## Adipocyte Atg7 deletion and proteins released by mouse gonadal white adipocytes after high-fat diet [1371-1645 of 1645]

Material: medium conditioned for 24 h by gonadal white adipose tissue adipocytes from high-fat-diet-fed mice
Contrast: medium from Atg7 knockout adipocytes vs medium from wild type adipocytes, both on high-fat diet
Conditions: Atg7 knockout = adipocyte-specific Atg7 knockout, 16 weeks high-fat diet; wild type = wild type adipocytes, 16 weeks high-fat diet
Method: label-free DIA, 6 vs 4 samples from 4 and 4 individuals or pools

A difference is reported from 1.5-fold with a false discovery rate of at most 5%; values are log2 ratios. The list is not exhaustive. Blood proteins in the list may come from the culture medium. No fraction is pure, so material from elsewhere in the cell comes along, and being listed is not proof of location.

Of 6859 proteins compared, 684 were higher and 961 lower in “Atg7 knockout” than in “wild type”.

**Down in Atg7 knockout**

| gene | accession | log2 ratio | consistent replicates | q |
| --- | --- | --- | --- | --- |
| Slc4a4 | O88343 | -0.9 | 4/4 | 0.03 |
| Ramp2 | Q9WUP0 | -0.9 | 5/5 | 0.03 |
| Synpo2 | Q91YE8 | -0.9 | 6/6 | 0.02 |
| Fgfr1 | P16092 | -0.9 | 6/6 | 0.02 |
| Ndufb8 | Q9D6J5 | -0.9 | 6/6 | 0.01 |
| Gbp3 | Q61107 | -0.9 | 6/6 | 0.04 |
| Tspan4 | Q9DCK3 | -0.9 | 5/5 | 0.02 |
| Mgst3 | Q9CPU4 | -0.9 | 6/6 | 0.05 |
| Miga2 | Q8BK03 | -0.9 | 6/6 | 0.02 |
| Ppa1 | Q9D819 | -0.9 | 6/6 | 0.008 |
| Senp6 | H3BLA9 | -0.9 | 6/6 | 0.03 |
| Tomm20 | Q9DCC8 | -0.9 | 6/6 | 0.03 |
| Sec22b | O08547 | -0.9 | 6/6 | 0.02 |
| Gtf2i | Q9ESZ8 | -0.9 | 6/6 | 0.01 |
| Abhd10 | Q6PE15 | -0.9 | 6/6 | 0.01 |
| Sdhc | Q9CZB0 | -0.9 | 6/6 | 0.01 |
| Sdhaf4 | Q8BTE0 | -0.9 | 6/6 | 0.03 |
| Cs | Q9CZU6 | -0.9 | 6/6 | 0.02 |
| Tcf25 | Q8R3L2 | -0.9 | 6/6 | 0.02 |
| Clvs2 | Q8BG92 | -0.9 | 4/4 | 0.04 |
| Ralb | Q9JIW9 | -0.9 | 6/6 | 0.03 |
| Anks1a | P59672 | -0.9 | 6/6 | 0.01 |
| Ctdsp1 | P58466 | -0.9 | 6/6 | 0.008 |
| Xylt1 | Q811B1 | -0.9 | 6/6 | 0.03 |
| Ndufa12 | Q7TMF3 | -0.9 | 6/6 | 0.04 |
| Mtarc1 | Q9CW42 | -0.9 | 6/6 | 0.02 |
| Plekhg5 | Q66T02 | -0.9 | 5/5 | 0.03 |
| Mfn2 | Q80U63 | -0.9 | 6/6 | 0.03 |
| B4galt1 | P15535 | -0.9 | 6/6 | 0.02 |
| Daam1 | Q8BPM0 | -0.8 | 5/5 | 0.01 |
| Hdhd3 | Q9CYW4 | -0.8 | 6/6 | 0.01 |
| Dlg1 | Q811D0 | -0.8 | 6/6 | 0.006 |
| Hint2 | Q9D0S9 | -0.8 | 6/6 | 0.04 |
| Pdk2 | Q9JK42 | -0.8 | 6/6 | 0.01 |
| Rbms2 | Q8VC70 | -0.8 | 6/6 | 0.04 |
| Sbds | P70122 | -0.8 | 6/6 | 0.03 |
| Mdh2 | P08249 | -0.8 | 6/6 | 0.02 |
| Ganc | Q8BVW0 | -0.8 | 6/6 | 0.005 |
| Lpgat1 | Q91YX5 | -0.8 | 6/6 | 0.03 |
| Hoga1 | Q9DCU9 | -0.8 | 6/6 | 0.03 |
| Rmdn2 | Q8BSE0 | -0.8 | 6/6 | 0.05 |
| Cyp2j6 | O54750 | -0.8 | 5/5 | 0.05 |
| Dhrs4 | Q99LB2 | -0.8 | 6/6 | 0.05 |
| Ubr5 | Q80TP3 | -0.8 | 6/6 | 0.03 |
| Etfa | Q99LC5 | -0.8 | 6/6 | 0.04 |
| Dynll2 | Q9D0M5 | -0.8 | 6/6 | 0.009 |
| Extl3 | Q9WVL6 | -0.8 | 6/6 | 0.04 |
| Syne2 | Q6ZWQ0 | -0.8 | 6/6 | 0.004 |
| Cd36 | Q08857 | -0.8 | 6/6 | 0.04 |
| Gnpat | P98192 | -0.8 | 6/6 | 0.05 |
| Ndufs4 | Q9CXZ1 | -0.8 | 6/6 | 0.02 |
| Odr4 | Q4PJX1 | -0.8 | 6/6 | 0.03 |
| Scp2 | P32020 | -0.8 | 6/6 | 0.03 |
| Mertk | Q60805 | -0.8 | 6/6 | 0.03 |
| Treml1 | Q8K558 | -0.8 | 6/6 | 0.02 |
| Caskin2 | Q8VHK1 | -0.8 | 6/6 | 0.02 |
| Optn | Q8K3K8 | -0.8 | 6/6 | 0.009 |
| Csad | Q9DBE0 | -0.8 | 6/6 | 0.01 |
| Acp6 | Q8BP40 | -0.8 | 6/6 | 0.02 |
| Acadl | P51174 | -0.8 | 6/6 | 0.02 |
| Fbxo21 | Q8VDH1 | -0.8 | 6/6 | 0.04 |
| Slc3a2 | P10852 | -0.8 | 6/6 | 0.01 |
| Mecr | Q9DCS3 | -0.8 | 6/6 | 0.03 |
| Pyhin1 | Q8BV49 | -0.8 | 6/6 | 0.03 |
| Prkdc | P97313 | -0.8 | 4/4 | 0.03 |
| Rint1 | Q8BZ36 | -0.8 | 6/6 | 0.03 |
| Iba57 | Q8CAK1 | -0.8 | 6/6 | 0.03 |
| Parp14 | Q2EMV9 | -0.8 | 6/6 | 0.02 |
| Epdr1 | Q99M71 | -0.8 | 6/6 | 0.01 |
| Myo18b | E9PV66 | -0.8 | 6/6 | 0.02 |
| C1qb | P14106 | -0.8 | 6/6 | 0.03 |
| Plod1 | Q9R0E2 | -0.8 | 6/6 | 0.01 |
| Atp5mf | P56135 | -0.8 | 6/6 | 0.01 |
| Slc2a4 | P14142 | -0.8 | 6/6 | 0.03 |
| Dhcr7 | O88455 | -0.8 | 6/6 | 0.03 |
| Hacd3 | Q8K2C9 | -0.8 | 6/6 | 0.04 |
| Sfxn2 | Q925N2 | -0.8 | 6/6 | 0.02 |
| Ifi211 | P0DOV1 | -0.8 | 6/6 | 0.03 |
| Gstt2 | Q61133 | -0.8 | 6/6 | 0.03 |
| Zc2hc1a | Q8BJH1 | -0.8 | 6/6 | 0.006 |
| Myo6 | Q64331 | -0.8 | 6/6 | 0.04 |
| Bcl2l13 | P59017 | -0.8 | 6/6 | 0.04 |
| Ndufa3 | Q9CQ91 | -0.8 | 6/6 | 0.02 |
| Akap12 | Q9WTQ5 | -0.8 | 6/6 | 0.01 |
| Acacb | E9Q4Z2 | -0.8 | 5/5 | 0.04 |
| Osmr | O70458 | -0.8 | 6/6 | 0.01 |
| Acsf2 | Q8VCW8 | -0.8 | 6/6 | 0.03 |
| Supv3l1 | Q80YD1 | -0.8 | 6/6 | 0.02 |
| Mrpl19 | Q9D338 | -0.8 | 6/6 | 0.04 |
| Pex19 | Q8VCI5 | -0.8 | 6/6 | 0.01 |
| Svep1 | A2AVA0 | -0.8 | 6/6 | 0.03 |
| Ccdc30 | Q8BVF4 | -0.8 | 6/6 | 0.02 |
| Fry | E9Q8I9 | -0.8 | 6/6 | 0.03 |
| Smad1 | P70340 | -0.8 | 6/6 | 0.05 |
| Ppp1r3d | A2AJW4 | -0.8 | 6/6 | 0.03 |
| Col6a1 | Q04857 | -0.8 | 6/6 | 0.05 |
| Bphl | Q8R164 | -0.8 | 6/6 | 0.02 |
| Mfap4 | Q9D1H9 | -0.8 | 4/4 | 0.04 |
| Slfn5 | Q8CBA2 | -0.8 | 6/6 | 0.05 |
| Hibadh | Q99L13 | -0.8 | 6/6 | 0.03 |
| Isca2 | Q9DCB8 | -0.8 | 6/6 | 0.02 |
| Tspan31 | Q9CQ88 | -0.8 | 6/6 | 0.02 |
| Tnxb | A0A5F8MPH8 | -0.8 | 6/6 | 0.03 |
| Plcd1 | Q8R3B1 | -0.8 | 6/6 | 0.03 |
| Ece1 | Q4PZA2 | -0.8 | 5/5 | 0.01 |
| Thg1l | Q9CY52 | -0.8 | 6/6 | 0.04 |
| Gprin3 | Q8BWS5 | -0.8 | 6/6 | 0.02 |
| Txnrd2 | Q9JLT4 | -0.8 | 6/6 | 0.02 |
| Fbn1 | Q61554 | -0.8 | 6/6 | 0.01 |
| Fahd2a | Q3TC72 | -0.8 | 6/6 | 0.04 |
| Ndufab1 | Q9CR21 | -0.8 | 6/6 | 0.04 |
| Rap1a | P62835 | -0.8 | 6/6 | 0.01 |
| Nol10 | Q5RJG1 | -0.8 | 6/6 | 0.01 |
| Gng5c | A0A3B2WD42 | -0.8 | 6/6 | 0.03 |
| Pole4 | Q9CQ36 | -0.8 | 6/6 | 0.04 |
| Dip2c | B2RQ71 | -0.8 | 6/6 | 0.02 |
| Abhd16a | Q9Z1Q2 | -0.8 | 6/6 | 0.03 |
| Carhsp1 | Q9CR86 | -0.8 | 6/6 | 0.03 |
| Aifm2 | Q8BUE4 | -0.8 | 6/6 | 0.03 |
| Robo1 | O89026 | -0.8 | 6/6 | 0.01 |
| Acp1 | Q9D358 | -0.8 | 6/6 | 0.03 |
| Tmem33 | Q9CR67 | -0.8 | 6/6 | 0.03 |
| Csnk1g3 | Q8C4X2 | -0.8 | 6/6 | 0.02 |
| Tbl2 | Q9R099 | -0.8 | 6/6 | 0.02 |
| Xpnpep3 | B7ZMP1 | -0.8 | 6/6 | 0.02 |
| Stx12 | Q9ER00 | -0.8 | 6/6 | 0.03 |
| Lims1 | Q99JW4 | -0.8 | 6/6 | 0.03 |
| Uxs1 | Q91XL3 | -0.8 | 6/6 | 0.04 |
| Ndufv2 | Q9D6J6 | -0.8 | 6/6 | 0.05 |
| Egln1 | Q91YE3 | -0.8 | 6/6 | 0.05 |
| Atp5f1e | P56382 | -0.8 | 6/6 | 0.04 |
| Ppp2r1b | Q7TNP2 | -0.8 | 6/6 | 0.01 |
| Slc16a10 | Q3U9N9 | -0.8 | 6/6 | 0.05 |
| Myo3b | Q1EG27 | -0.8 | 6/6 | 0.05 |
| Letm1 | Q9Z2I0 | -0.8 | 6/6 | 0.02 |
| Man1a1 | P45700 | -0.8 | 6/6 | 0.01 |
| Ccny | Q8BGU5 | -0.8 | 6/6 | 0.01 |
| Cab39l | Q9DB16 | -0.7 | 6/6 | 0.03 |
| Opa3 | Q505D7 | -0.7 | 6/6 | 0.02 |
| Sort1 | Q6PHU5 | -0.7 | 6/6 | 0.01 |
| Tnks1bp1 | P58871 | -0.7 | 6/6 | 0.01 |
| Dld | O08749 | -0.7 | 6/6 | 0.03 |
| Bnip1 | Q6QD59 | -0.7 | 6/6 | 0.03 |
| Exoc6 | Q8R313 | -0.7 | 6/6 | 0.02 |
| Ctif | Q6PEE2 | -0.7 | 6/6 | 0.01 |
| Kank2 | Q8BX02 | -0.7 | 6/6 | 0.02 |
| Irak1 | Q62406 | -0.7 | 6/6 | 0.05 |
| Itm2b | O89051 | -0.7 | 6/6 | 0.007 |
| Slc25a20 | Q9Z2Z6 | -0.7 | 6/6 | 0.04 |
| Mfap5 | Q9QZJ6 | -0.7 | 6/6 | 0.01 |
| Ndufa2 | Q9CQ75 | -0.7 | 6/6 | 0.04 |
| Mcm3ap | Q9WUU9 | -0.7 | 6/6 | 0.04 |
| Cpd | O89001 | -0.7 | 6/6 | 0.02 |
| Ddr2 | Q62371 | -0.7 | 6/6 | 0.02 |
| Serhl | Q9EPB5 | -0.7 | 6/6 | 0.02 |
| Tmcc3 | Q8R310 | -0.7 | 6/6 | 0.01 |
| Gosr2 | O35166 | -0.7 | 6/6 | 0.04 |
| Dhcr24 | Q8VCH6 | -0.7 | 6/6 | 0.04 |
| Cyp2d22 | Q9JKY7 | -0.7 | 6/6 | 0.05 |
| Ndufv1 | Q91YT0 | -0.7 | 6/6 | 0.05 |
| Man2a2 | Q8BRK9 | -0.7 | 6/6 | 0.03 |
| Lbp | Q61805 | -0.7 | 6/6 | 0.04 |
| Slc35b1 | P97858 | -0.7 | 6/6 | 0.03 |
| Nop10 | Q9CQS2 | -0.7 | 6/6 | 0.05 |
| Mtus1 | Q5HZI1 | -0.7 | 6/6 | 0.03 |
| Sprtn | G3X912 | -0.7 | 6/6 | 0.04 |
| Fam3c | Q91VU0 | -0.7 | 6/6 | 0.02 |
| Qsox2 | Q3TMX7 | -0.7 | 6/6 | 0.01 |
| Mlycd | Q99J39 | -0.7 | 6/6 | 0.02 |
| Borcs7 | Q9CRC6 | -0.7 | 6/6 | 0.03 |
| Slc2a8 | Q9JIF3 | -0.7 | 5/5 | 0.04 |
| Gnb1 | P62874 | -0.7 | 6/6 | 0.02 |
| Ttbk2 | Q3UVR3 | -0.7 | 6/6 | 0.04 |
| Ptpn11 | P35235 | -0.7 | 6/6 | 0.008 |
| Trap1 | Q9CQN1 | -0.7 | 6/6 | 0.02 |
| Ptgfrn | Q9WV91 | -0.7 | 6/6 | 0.009 |
| Ttc19 | Q8CC21 | -0.7 | 6/6 | 0.03 |
| Ndufb1 | P0DN34 | -0.7 | 6/6 | 0.04 |
| Uaca | Q8CGB3 | -0.7 | 5/5 | 0.02 |
| Gtf3c4 | Q8BMQ2 | -0.7 | 6/6 | 0.01 |
| Bckdha | P50136 | -0.7 | 6/6 | 0.05 |
| Aco2 | Q99KI0 | -0.7 | 6/6 | 0.02 |
| Elp6 | Q8BK75 | -0.7 | 6/6 | 0.04 |
| C1qc | Q02105 | -0.7 | 6/6 | 0.04 |
| Vasn | Q9CZT5 | -0.7 | 6/6 | 0.04 |
| Htra1 | Q9R118 | -0.7 | 6/6 | 0.03 |
| Plekhf2 | Q91WB4 | -0.7 | 6/6 | 0.03 |
| Marchf5 | Q3KNM2 | -0.7 | 6/6 | 0.03 |
| Ppfibp1 | Q8C8U0 | -0.7 | 6/6 | 0.01 |
| Armc1 | Q9D7A8 | -0.7 | 6/6 | 0.009 |
| Yes1 | Q04736 | -0.7 | 5/5 | 0.02 |
| Arl6ip1 | Q9JKW0 | -0.7 | 6/6 | 0.05 |
| Ndufa8 | Q9DCJ5 | -0.7 | 6/6 | 0.05 |
| Lrrc57 | Q9D1G5 | -0.7 | 6/6 | 0.02 |
| Aspn | Q99MQ4 | -0.7 | 6/6 | 0.03 |
| Sp100 | O35892 | -0.7 | 6/6 | 0.02 |
| Chchd2 | Q9D1L0 | -0.7 | 6/6 | 0.02 |
| Retreg3 | Q9CQV4 | -0.7 | 6/6 | 0.01 |
| Sdhb | Q9CQA3 | -0.7 | 6/6 | 0.05 |
| Ube2j1 | Q9JJZ4 | -0.7 | 6/6 | 0.03 |
| Sdha | Q8K2B3 | -0.7 | 6/6 | 0.03 |
| Nucb1 | Q02819 | -0.7 | 6/6 | 0.02 |
| Gramd4 | Q8CB44 | -0.7 | 6/6 | 0.04 |
| Txndc15 | Q6P6J9 | -0.7 | 6/6 | 0.04 |
| Tm2d3 | Q8BJ83 | -0.7 | 5/5 | 0.03 |
| Crppa | Q5RJG7 | -0.7 | 6/6 | 0.04 |
| Adam17 | Q9Z0F8 | -0.7 | 6/6 | 0.01 |
| Cd109 | Q8R422 | -0.7 | 4/4 | 0.04 |
| Hsd17b12 | O70503 | -0.7 | 6/6 | 0.03 |
| Nfu1 | Q9QZ23 | -0.7 | 6/6 | 0.01 |
| Cant1 | Q8VCF1 | -0.7 | 6/6 | 0.02 |
| Fmr1 | P35922 | -0.7 | 6/6 | 0.02 |
| Jagn1 | Q5XKN4 | -0.7 | 6/6 | 0.03 |
| Pon2 | Q62086 | -0.7 | 6/6 | 0.05 |
| Man1c1 | Q6NXK9 | -0.7 | 6/6 | 0.02 |
| Gnai2 | P08752 | -0.7 | 6/6 | 0.04 |
| Zbtb7a | O88939 | -0.7 | 6/6 | 0.03 |
| Itfg1 | Q99KW9 | -0.7 | 6/6 | 0.01 |
| Ilk | O55222 | -0.7 | 6/6 | 0.02 |
| Nipsnap2 | O55126 | -0.7 | 6/6 | 0.04 |
| Otof | Q9ESF1 | -0.7 | 6/6 | 0.04 |
| Sgf29 | Q9DA08 | -0.7 | 6/6 | 0.03 |
| Pals2 | Q9JLB0 | -0.7 | 6/6 | 0.01 |
| Tmem14c | Q9CQN6 | -0.7 | 6/6 | 0.02 |
| Sh3glb2 | Q8R3V5 | -0.7 | 6/6 | 0.01 |
| Tapbp | Q9R233 | -0.7 | 6/6 | 0.04 |
| Sec14l1 | A8Y5H7 | -0.6 | 6/6 | 0.01 |
| Tom1l2 | Q5SRX1 | -0.6 | 6/6 | 0.01 |
| Copz2 | Q9JHH9 | -0.6 | 6/6 | 0.02 |
| Nedd4l | Q8CFI0 | -0.6 | 6/6 | 0.009 |
| Tor1aip2 | Q8BYU6 | -0.6 | 6/6 | 0.04 |
| Dnah12 | Q3V0Q1 | -0.6 | 6/6 | 0.05 |
| Tmed1 | Q3V009 | -0.6 | 6/6 | 0.03 |
| Ldah | Q8BVA5 | -0.6 | 6/6 | 0.03 |
| Acat2 | Q8CAY6 | -0.6 | 6/6 | 0.05 |
| Atp1b1 | P14094 | -0.6 | 6/6 | 0.02 |
| Hspd1 | P63038 | -0.6 | 6/6 | 0.03 |
| Tmx2 | Q9D710 | -0.6 | 6/6 | 0.02 |
| Atl2 | Q6PA06 | -0.6 | 6/6 | 0.04 |
| Lman2 | Q9DBH5 | -0.6 | 6/6 | 0.03 |
| Kctd12b | Q8C7J6 | -0.6 | 6/6 | 0.03 |
| Use1 | Q9CQ56 | -0.6 | 6/6 | 0.05 |
| Sod2 | P09671 | -0.6 | 6/6 | 0.03 |
| Rnf7 | Q9WTZ1 | -0.6 | 6/6 | 0.01 |
| Mrps23 | Q8VE22 | -0.6 | 6/6 | 0.04 |
| Nudt19 | P11930 | -0.6 | 6/6 | 0.02 |
| Timm50 | Q9D880 | -0.6 | 6/6 | 0.02 |
| Tomm70 | Q9CZW5 | -0.6 | 6/6 | 0.04 |
| Dtx3l | Q3UIR3 | -0.6 | 6/6 | 0.03 |
| Farp1 | F8VPU2 | -0.6 | 6/6 | 0.05 |
| Apoo | Q9DCZ4 | -0.6 | 6/6 | 0.04 |
| Mrps21 | P58059 | -0.6 | 6/6 | 0.02 |
| Ptp4a2 | O70274 | -0.6 | 6/6 | 0.05 |
| Clic4 | Q9QYB1 | -0.6 | 6/6 | 0.02 |
| Lyplal1 | Q3UFF7 | -0.6 | 6/6 | 0.04 |
| Ywhab | Q9CQV8 | -0.6 | 6/6 | 0.02 |
| Terb1 | Q8C0V1 | -0.6 | 6/6 | 0.04 |
| Yipf5 | Q9EQQ2 | -0.6 | 6/6 | 0.02 |
| Fuca1 | Q99LJ1 | -0.6 | 6/6 | 0.01 |
| Mrps15 | Q9DC71 | -0.6 | 6/6 | 0.03 |
| Cd55 | Q61475 | -0.6 | 6/6 | 0.03 |
| Atl3 | Q91YH5 | -0.6 | 6/6 | 0.04 |
| Ptpa | P58389 | -0.6 | 6/6 | 0.03 |
| Fam98a | Q3TJZ6 | -0.6 | 6/6 | 0.01 |
| Atpaf1 | Q811I0 | -0.6 | 6/6 | 0.04 |
| Rab24 | P35290 | -0.6 | 6/6 | 0.02 |
| Glul | P15105 | -0.6 | 6/6 | 0.04 |
| Amfr | Q9R049 | -0.6 | 5/5 | 0.04 |
| Kdm5c | P41230 | -0.6 | 5/5 | 0.03 |
| Abhd11 | Q8K4F5 | -0.6 | 6/6 | 0.04 |
| Ube2h | P62257 | -0.6 | 6/6 | 0.02 |
| Slc44a1 | Q6X893 | -0.6 | 6/6 | 0.03 |
| Fam234a | Q8C0Z1 | -0.6 | 6/6 | 0.02 |
| Ppp2r5a | Q6PD03 | -0.6 | 6/6 | 0.01 |
| Tap2 | P36371 | -0.6 | 6/6 | 0.05 |